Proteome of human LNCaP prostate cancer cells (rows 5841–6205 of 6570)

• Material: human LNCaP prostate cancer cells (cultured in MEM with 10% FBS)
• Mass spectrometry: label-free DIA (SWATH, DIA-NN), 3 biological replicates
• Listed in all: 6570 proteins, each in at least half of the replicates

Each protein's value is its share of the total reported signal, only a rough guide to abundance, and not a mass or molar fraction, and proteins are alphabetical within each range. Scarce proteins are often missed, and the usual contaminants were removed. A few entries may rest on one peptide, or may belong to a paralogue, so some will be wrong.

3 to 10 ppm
ABCA3 (Phospholipid-transporting ATPase ABCA3); ABHD6 (Monoacylglycerol lipase ABHD6); ACBD6 (Acyl-CoA-binding domain-containing protein 6); ADAM17 (Disintegrin and metalloproteinase domain-containing protein 17); ADCK5 (Uncharacterized aarF domain-containing protein kinase 5); ADGRF1 (Adhesion G-protein coupled receptor F1); AGRN (Agrin); AKAP13 (A-kinase anchor protein 13); ALAS1 (5-aminolevulinate synthase, non-specific, mitochondrial); ANAPC16 (Anaphase-promoting complex subunit 16); ANKRD22 (Ankyrin repeat domain-containing protein 22); ANKRD27 (Ankyrin repeat domain-containing protein 27); ANKRD52 (Serine/threonine-protein phosphatase 6 regulatory ankyrin repeat subunit C); ANO6 (Anoctamin-6); ANXA8 (Annexin A8); AP4B1 (AP-4 complex subunit beta-1); AP4M1 (AP-4 complex subunit mu-1); ARHGAP29 (Rho GTPase-activating protein 29); ARL6IP6 (ADP-ribosylation factor-like protein 6-interacting protein 6); ARNT (Aryl hydrocarbon receptor nuclear translocator); ARSG (Arylsulfatase G); ASAH2B/ASAH2 (Putative inactive neutral ceramidase B); ATG12 (Ubiquitin-like protein ATG12); ATG13 (Autophagy-related protein 13).
ATG4C (Cysteine protease ATG4C); ATM (Serine-protein kinase ATM); ATP11B (Phospholipid-transporting ATPase IF); ATP8B1 (Phospholipid-transporting ATPase IC); ATXN1 (Ataxin-1); AZI2 (5-azacytidine-induced protein 2); B4GALNT2 (Beta-1,4 N-acetylgalactosaminyltransferase 2); B4GALT4 (Beta-1,4-galactosyltransferase 4); BAP1 (Ubiquitin carboxyl-terminal hydrolase BAP1); BCAM (Basal cell adhesion molecule); BCAR1 (Breast cancer anti-estrogen resistance protein 1); BCL9L (B-cell CLL/lymphoma 9-like protein); BIN3 (Bridging integrator 3); BLOC1S1 (Biogenesis of lysosome-related organelles complex 1 subunit 1); BOK (Bcl-2-related ovarian killer protein); BPTF (Nucleosome-remodeling factor subunit BPTF); BTD (Biotinidase); BTN3A3 (Butyrophilin subfamily 3 member A3); C18orf21 (UPF0711 protein C18orf21); C19orf47 (Uncharacterized protein C19orf47); C1GALT1C1 (C1GALT1-specific chaperone 1); C1orf141 (Uncharacterized protein C1orf141); C2orf69 (Mitochondrial protein C2orf69); C3orf38 (Uncharacterized protein C3orf38).
C6orf120 (UPF0669 protein C6orf120); C9orf78 (Splicing factor C9orf78); CABLES1 (CDK5 and ABL1 enzyme substrate 1); CAPG (Macrophage-capping protein); CCDC9 (Coiled-coil domain-containing protein 9); CCDC91 (Coiled-coil domain-containing protein 91); CCNB2 (G2/mitotic-specific cyclin-B2); CD320 (CD320 antigen); CD58 (Lymphocyte function-associated antigen 3); CDAN1 (Codanin-1); CDC42SE2 (CDC42 small effector protein 2); CELF3 (CUGBP Elav-like family member 3); CENPC (Centromere protein C); CEP170B (Centrosomal protein of 170 kDa protein B); CHEK1 (Serine/threonine-protein kinase Chk1); CHSY1 (Chondroitin sulfate synthase 1); CIC (Protein capicua homolog); CMTM6 (CKLF-like MARVEL transmembrane domain-containing protein 6); CNOT6L (CCR4-NOT transcription complex subunit 6-like); COBL (Protein cordon-bleu); COL12A1 (Collagen alpha-1(XII) chain); COMMD5 (COMM domain-containing protein 5); COQ4 (Ubiquinone biosynthesis protein COQ4 homolog, mitochondrial); COX7B (Cytochrome c oxidase subunit 7B, mitochondrial).
CRTC2 (CREB-regulated transcription coactivator 2); CRYBG3 (Very large A-kinase anchor protein); CYB5R2 (NADH-cytochrome b5 reductase 2); DCAF5 (DDB1- and CUL4-associated factor 5); DCP1B (mRNA-decapping enzyme 1B); DEF6 (Differentially expressed in FDCP 6 homolog); DENND6A (Protein DENND6A); DEPTOR (DEP domain-containing mTOR-interacting protein); DGAT1 (Diacylglycerol O-acyltransferase 1); DMAC2 (Distal membrane-arm assembly complex protein 2); DMGDH (Dimethylglycine dehydrogenase, mitochondrial); DNAJC25 (DnaJ homolog subfamily C member 25); DNAJC30 (DnaJ homolog subfamily C member 30, mitochondrial); DNM1 (Dynamin-1); DOCK4 (Dedicator of cytokinesis protein 4); DOCK6 (Dedicator of cytokinesis protein 6); DOLK (Dolichol kinase); DYNC2H1 (Cytoplasmic dynein 2 heavy chain 1); EAPP (E2F-associated phosphoprotein); EHD3 (EH domain-containing protein 3); EIF2AK3 (Eukaryotic translation initiation factor 2-alpha kinase 3); ELAVL2 (ELAV-like protein 2); ELF1 (ETS-related transcription factor Elf-1); ELOVL1 (Very long chain fatty acid elongase 1).
ELP6 (Elongator complex protein 6); EMB (Embigin); EPS8 (Epidermal growth factor receptor kinase substrate 8); ETV6 (Transcription factor ETV6); F8A1 (40-kDa huntingtin-associated protein); FAM76B (Protein FAM76B); FARP2 (FERM, ARHGEF and pleckstrin domain-containing protein 2); FBXL18 (F-box/LRR-repeat protein 18); FBXO28 (F-box only protein 28); FCF1 (rRNA-processing protein FCF1 homolog); FCHO2 (F-BAR domain only protein 2); FER (Tyrosine-protein kinase Fer); FHIP1B (FHF complex subunit HOOK-interacting protein 1B); FHIP2B (FHF complex subunit HOOK-interacting protein 2B); FIG4 (Polyphosphoinositide phosphatase); FIGNL1 (Fidgetin-like protein 1); FNBP1 (Formin-binding protein 1); FOXP1 (Forkhead box protein P1); FRMD8 (FERM domain-containing protein 8); FZD6 (Frizzled-6); GATAD1 (GATA zinc finger domain-containing protein 1); GGT7 (Glutathione hydrolase 7); GIGYF1 (GRB10-interacting GYF protein 1); GLS2 (Glutaminase liver isoform, mitochondrial).
GNA13 (Guanine nucleotide-binding protein subunit alpha-13); GNE (Bifunctional UDP-N-acetylglucosamine 2-epimerase/N-acetylmannosamine kinase); GRTP1 (Growth hormone-regulated TBC protein 1); GUCY1A1 (Guanylate cyclase soluble subunit alpha-1); HAUS2 (HAUS augmin-like complex subunit 2); HCFC2 (Host cell factor 2); HEATR5A (HEAT repeat-containing protein 5A); HEATR6 (HEAT repeat-containing protein 6); HELLS (Lymphoid-specific helicase); HERPUD2 (Homocysteine-responsive endoplasmic reticulum-resident ubiquitin-like domain member 2 protein); HIRA (Protein HIRA); HLA-DMA (HLA class II histocompatibility antigen, DM alpha chain); HMBOX1 (Homeobox-containing protein 1); HMGB4 (High mobility group protein B4); HMMR (Hyaluronan mediated motility receptor); HPS3 (BLOC-2 complex member HPS3); HPS5 (BLOC-2 complex member HPS5); HSPBAP1 (HSPB1-associated protein 1); IBTK (Inhibitor of Bruton tyrosine kinase); IFIH1 (Interferon-induced helicase C domain-containing protein 1); IFITM3 (Interferon-induced transmembrane protein 3); IFT122 (Intraflagellar transport protein 122 homolog); IL1RAP (Interleukin-1 receptor accessory protein); INPP5B (Type II inositol 1,4,5-trisphosphate 5-phosphatase).
INTS15 (Integrator complex subunit 15); IRAG2 (Inositol 1,4,5-triphosphate receptor associated 2); ITGB5 (Integrin beta-5); ITPKC (Inositol-trisphosphate 3-kinase C); IVNS1ABP (Influenza virus NS1A-binding protein); JMJD7 (Bifunctional peptidase and (3S)-lysyl hydroxylase JMJD7); KANSL3 (KAT8 regulatory NSL complex subunit 3); KBTBD2 (Kelch repeat and BTB domain-containing protein 2); KBTBD7 (Kelch repeat and BTB domain-containing protein 7); KCTD10 (BTB/POZ domain-containing adapter for CUL3-mediated RhoA degradation protein 3); KCTD9 (BTB/POZ domain-containing protein KCTD9); KDM1B (Lysine-specific histone demethylase 2); KDM4A (Lysine-specific demethylase 4A); KDM5B (Lysine-specific demethylase 5B); KIAA0930 (Uncharacterized protein KIAA0930); KIAA1671 (Uncharacterized protein KIAA1671); KIF13A (Kinesin-like protein KIF13A); KIF15 (Kinesin-like protein KIF15); KIF18B (Kinesin-like protein KIF18B); KIF20A (Kinesin-like protein KIF20A); KIF23 (Kinesin-like protein KIF23); KIFC1 (Kinesin-like protein KIFC1); KLHDC2 (Kelch domain-containing protein 2); KLHL22 (Kelch-like protein 22).
KRIT1 (Krev interaction trapped protein 1); KRTCAP3 (Keratinocyte-associated protein 3); L3MBTL2 (Lethal(3)malignant brain tumor-like protein 2); LENG8 (Leukocyte receptor cluster member 8); LIAS (Lipoyl synthase, mitochondrial); LIPT1 (Lipoyl amidotransferase LIPT1, mitochondrial); LPCAT4 (Lysophospholipid acyltransferase LPCAT4); LPGAT1 (Acyl-CoA:lysophosphatidylglycerol acyltransferase 1); LRRC1 (Leucine-rich repeat-containing protein 1); LYSMD1 (LysM and putative peptidoglycan-binding domain-containing protein 1); MAGED1 (Melanoma-associated antigen D1); MAN2C1 (Alpha-mannosidase 2C1); MAP1LC3A (Microtubule-associated protein 1 light chain 3 alpha); MAP3K20 (Mitogen-activated protein kinase kinase kinase 20); MAPDA (N6-Methyl-AMP deaminase); MAZ (Myc-associated zinc finger protein); MCRIP2 (MAPK regulated corepressor interacting protein 2); MECP2 (Methyl-CpG-binding protein 2); MED26 (Mediator of RNA polymerase II transcription subunit 26); MED4 (Mediator of RNA polymerase II transcription subunit 4); MED6 (Mediator of RNA polymerase II transcription subunit 6); MEF2D (Myocyte-specific enhancer factor 2D); METTL15 (12S rRNA N(4)-cytidine methyltransferase METTL15); METTL2A (tRNA N(3)-cytidine methyltransferase METTL2A).
MFAP3 (Microfibril-associated glycoprotein 3); MFGE8 (Lactadherin); MGA (MAX gene-associated protein); MICAL1 ([F-actin]-monooxygenase MICAL1); MIER1 (Mesoderm induction early response protein 1); MIER3 (Mesoderm induction early response protein 3); MKLN1 (Muskelin); MKNK1 (MAP kinase-interacting serine/threonine-protein kinase 1); MPP7 (MAGUK p55 subfamily member 7); MPV17L (Mpv17-like protein); MTCL1 (Microtubule cross-linking factor 1); MTMR14 (Phosphatidylinositol-3,5-bisphosphate 3-phosphatase MTMR14); MTMR3 (Phosphatidylinositol-3,5-bisphosphate 3-phosphatase MTMR3); MVB12A (Multivesicular body subunit 12A); MZT2B (Mitotic-spindle organizing protein 2B); NAALAD2 (N-acetylated-alpha-linked acidic dipeptidase 2); NAB2 (NGFI-A-binding protein 2); NBEAL1 (Neurobeachin-like protein 1); NBEAL2 (Neurobeachin-like protein 2); NCAPD3 (Condensin-2 complex subunit D3); NCOA3 (Nuclear receptor coactivator 3); NDOR1 (NADPH-dependent diflavin oxidoreductase 1); NDUFB7 (NADH dehydrogenase [ubiquinone] 1 beta subcomplex subunit 7); NECTIN4 (Nectin-4).
NFRKB (Nuclear factor related to kappa-B-binding protein); NFXL1 (NF-X1-type zinc finger protein NFXL1); NKIRAS1 (NF-kappa-B inhibitor-interacting Ras-like protein 1); NR2C2 (Nuclear receptor subfamily 2 group C member 2); NSD2 (Histone-lysine N-methyltransferase NSD2); NSMCE4A (Non-structural maintenance of chromosomes element 4 homolog A); NTAN1 (Protein N-terminal asparagine amidohydrolase); NUF2 (Kinetochore protein Nuf2); PACS2 (Phosphofurin acidic cluster sorting protein 2); PANX1 (Pannexin-1); PARD6A (Partitioning defective 6 homolog alpha); PARP4 (Protein mono-ADP-ribosyltransferase PARP4); PAXIP1 (PAX-interacting protein 1); PCMTD2 (Protein-L-isoaspartate O-methyltransferase domain-containing protein 2); PDSS1 (All trans-polyprenyl-diphosphate synthase PDSS1); PEDS1 (Plasmanylethanolamine desaturase 1); PEX26 (Peroxisome assembly protein 26); PGBD3 (PiggyBac transposable element-derived protein 3); PHF12 (PHD finger protein 12); PHF20L1 (PHD finger protein 20-like protein 1); PHLDB1 (Pleckstrin homology-like domain family B member 1); PIP4K2A (Phosphatidylinositol 5-phosphate 4-kinase type-2 alpha); PITPNM1 (Membrane-associated phosphatidylinositol transfer protein 1); PLA2G4A (Cytosolic phospholipase A2).
PLEKHA1 (Pleckstrin homology domain-containing family A member 1); PLEKHF1 (Pleckstrin homology domain-containing family F member 1); PLEKHM2 (Pleckstrin homology domain-containing family M member 2); PLK1 (Serine/threonine-protein kinase PLK1); PLXDC2 (Plexin domain-containing protein 2); PLXNA1 (Plexin-A1); PPIP5K1 (Inositol hexakisphosphate and diphosphoinositol-pentakisphosphate kinase 1); PPP1R11 (E3 ubiquitin-protein ligase PPP1R11); PPP1R16A (Protein phosphatase 1 regulatory subunit 16A); PRKAB1 (5'-AMP-activated protein kinase subunit beta-1); PRKAG2 (5'-AMP-activated protein kinase subunit gamma-2); PRKCA (Protein kinase C alpha type); PRMT7 (Protein arginine N-methyltransferase 7); PROSER2 (Proline and serine-rich protein 2); PRPF40B (Pre-mRNA-processing factor 40 homolog B); PRR15L (Proline-rich protein 15-like protein); PSMG4 (Proteasome assembly chaperone 4); PTPRE (Receptor-type tyrosine-protein phosphatase epsilon); PTTG1IP (Pituitary tumor-transforming gene 1 protein-interacting protein); PYGO2 (Pygopus homolog 2); RAB28 (Ras-related protein Rab-28); RABEP2 (Rab GTPase-binding effector protein 2); RALGAPA2 (Ral GTPase-activating protein subunit alpha-2); RAP1GAP2 (Rap1 GTPase-activating protein 2).
RAPH1 (Ras-associated and pleckstrin homology domains-containing protein 1); RAVER2 (Ribonucleoprotein PTB-binding 2); RBCK1 (RanBP-type and C3HC4-type zinc finger-containing protein 1); RBM12B (RNA-binding protein 12B); RBM23 (Probable RNA-binding protein 23); RBM6 (RNA-binding protein 6); RBSN (Rabenosyn-5); RDH10 (Retinol dehydrogenase 10); RETREG2 (Reticulophagy regulator 2); RGL2 (Ral guanine nucleotide dissociation stimulator-like 2); RGP1 (RAB6A-GEF complex partner protein 2); RNF181 (E3 ubiquitin-protein ligase RNF181); RPS6KA4 (Ribosomal protein S6 kinase alpha-4); RRN3 (RNA polymerase I-specific transcription initiation factor RRN3); RSAD1 (Radical S-adenosyl methionine domain-containing protein 1, mitochondrial); RSBN1L (Lysine-specific demethylase RSBN1L); RUFY3 (Protein RUFY3); SAP30L (Histone deacetylase complex subunit SAP30L); SASH1 (SAM and SH3 domain-containing protein 1); SCAP (Sterol regulatory element-binding protein cleavage-activating protein); SCIN (Scinderin); SCYL3 (Protein-associating with the carboxyl-terminal domain of ezrin); SECISBP2L (Selenocysteine insertion sequence-binding protein 2-like); SELENOO (Protein adenylyltransferase SelO, mitochondrial).
SENP1 (Sentrin-specific protease 1); SERPINB7 (Serpin B7); SETDB1 (Histone-lysine N-methyltransferase SETDB1); SH3BGRL2 (SH3 domain-binding glutamic acid-rich-like protein 2); SH3BP4 (SH3 domain-binding protein 4); SHCBP1 (SHC SH2 domain-binding protein 1); SHFL (Shiftless antiviral inhibitor of ribosomal frameshifting protein); SIPA1L1 (Signal-induced proliferation-associated 1-like protein 1); SIRT6 (NAD-dependent protein deacylase sirtuin-6); SLC12A4 (Solute carrier family 12 member 4); SLC2A4 (Solute carrier family 2, facilitated glucose transporter member 4); SLC6A9 (Sodium- and chloride-dependent glycine transporter 1); SLU7 (Pre-mRNA-splicing factor SLU7); SMC5 (Structural maintenance of chromosomes protein 5); SMIM26 (Small integral membrane protein 26); SMTN (Smoothelin); SNAP91 (Clathrin coat assembly protein AP180); SNAPC4 (snRNA-activating protein complex subunit 4); SNIP1 (Smad nuclear-interacting protein 1); SNX16 (Sorting nexin-16); SORBS3 (Vinexin); SPAG5 (Sperm-associated antigen 5); SRSF8 (Serine/arginine-rich splicing factor 8); ST3GAL4 (CMP-N-acetylneuraminate-beta-galactosamide-alpha-2,3-sialyltransferase 4).
STK4 (Serine/threonine-protein kinase 4); STRADA (STE20-related kinase adapter protein alpha); SVIP (Small VCP/p97-interacting protein); SYBU (Syntabulin); TAF12 (Transcription initiation factor TFIID subunit 12); TANC2 (Protein TANC2); TANGO6 (Transport and Golgi organization protein 6 homolog); TAPBPL (Tapasin-related protein); TASOR (Protein TASOR); TBC1D1 (TBC1 domain family member 1); TCP11L1 (T-complex protein 11-like protein 1); TDRP (Testis development-related protein); TIMM10 (Mitochondrial import inner membrane translocase subunit Tim10); TJP3 (Tight junction protein ZO-3); TLCD4 (TLC domain-containing protein 4); TMEM161B (Transmembrane protein 161B); TMEM59 (Transmembrane protein 59); TMUB1 (Transmembrane and ubiquitin-like domain-containing protein 1); TOP2B (DNA topoisomerase 2-beta); TPBG (Trophoblast glycoprotein); TRIM16 (Tripartite motif-containing protein 16); TRPM4 (Transient receptor potential cation channel subfamily M member 4); TSC1 (Hamartin); TSPYL2 (Testis-specific Y-encoded-like protein 2).
TSR2 (Pre-rRNA-processing protein TSR2 homolog); TTC28 (Tetratricopeptide repeat protein 28); TTL (Tubulin--tyrosine ligase); TUBGCP6 (Gamma-tubulin complex component 6); TYK2 (Non-receptor tyrosine-protein kinase TYK2); UBE3B (Ubiquitin-protein ligase E3B); UBR3 (E3 ubiquitin-protein ligase UBR3); UBTD1 (Ubiquitin domain-containing protein 1); UHRF1 (E3 ubiquitin-protein ligase UHRF1); UNC119 (Protein unc-119 homolog A); USP11 (Ubiquitin carboxyl-terminal hydrolase 11); UST (Uronyl 2-sulfotransferase); VPS13D (Intermembrane lipid transfer protein VPS13D); VRK2 (Serine/threonine-protein kinase VRK2); WDR59 (GATOR2 complex protein WDR59); WDTC1 (WD and tetratricopeptide repeats protein 1); WWP1 (NEDD4-like E3 ubiquitin-protein ligase WWP1); YPEL5 (Protein yippee-like 5); ZBED1 (E3 SUMO-protein ligase ZBED1); ZBTB11 (Zinc finger and BTB domain-containing protein 11); ZBTB21 (Zinc finger and BTB domain-containing protein 21); ZCCHC4 (rRNA N(6)-adenosine-methyltransferase ZCCHC4); ZFY/ZFX (Zinc finger Y-chromosomal protein); ZFYVE26 (Zinc finger FYVE domain-containing protein 26).
ZFYVE9 (Zinc finger FYVE domain-containing protein 9); ZKSCAN1 (Zinc finger protein with KRAB and SCAN domains 1); ZNF318 (Zinc finger protein 318); ZNF397 (Zinc finger protein 397); ZNF618 (Zinc finger protein 618).